SYF2 Pre-mRNA-splicing factor SYF2 in Saccharomyces cerevisiae

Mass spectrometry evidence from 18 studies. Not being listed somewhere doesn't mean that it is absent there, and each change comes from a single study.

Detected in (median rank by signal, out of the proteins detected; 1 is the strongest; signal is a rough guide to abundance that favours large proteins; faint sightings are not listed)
• cultured cells	no. 2500 of 4100 (13 studies, middle half 2000 to 2800)

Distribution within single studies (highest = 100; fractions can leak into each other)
• fractions of cultured cells: 30 kDa filter retentate 100, 50 kDa filter retentate 49, 100 kDa filter retentate 25

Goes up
• rrp6 deletion vs wild type, both naive [Saccharomyces cerevisiae BY4741 rrp6 deletion cells vs Saccharomyces cerevisiae BY4741 wild-type cells]: 1.6x (n=4)
• prior heat shock vs no heat shock, 1 h glucose starvation [haploid Saccharomyces cerevisiae cells grown in SCD medium]: 1.7x (n=4)

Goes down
• tunicamycin (4 h) vs untreated [wild-type Saccharomyces cerevisiae cells grown in SCD medium]: 2x (n=4)

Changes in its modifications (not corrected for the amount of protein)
• S124 phosphorylation (P53277): starvation vs exponential growth [Saccharomyces cerevisiae BY4741 cells]: 3.5x lower (n=2)
• S125 phosphorylation (P53277): starvation vs exponential growth [Saccharomyces cerevisiae BY4741 cells]: 2.6x lower (n=2)
• S55 phosphorylation (P53277): 8 days of starvation vs exponential growth, both untreated [Saccharomyces cerevisiae cells grown in SD medium]: quantified only in day 8 untreated (n=3)
• S61 phosphorylation (P53277): rim15 deletion vs wild type, both treated with rapamycin for 1 h [Saccharomyces cerevisiae cells grown in synthetic dextrose complete medium]: 2.8x higher (n=3)
• S61 phosphorylation (P53277): 8 days of starvation vs exponential growth, both untreated [Saccharomyces cerevisiae cells grown in SD medium]: quantified only in day 8 untreated (n=3)
• S61 phosphorylation (P53277): heat shock vs exponential growth, both untreated [Saccharomyces cerevisiae cells grown in SD medium]: quantified only in heat shock untreated (n=3)
• S61 phosphorylation (P53277): starvation vs exponential growth [Saccharomyces cerevisiae BY4741 cells]: 2.9x lower (n=2)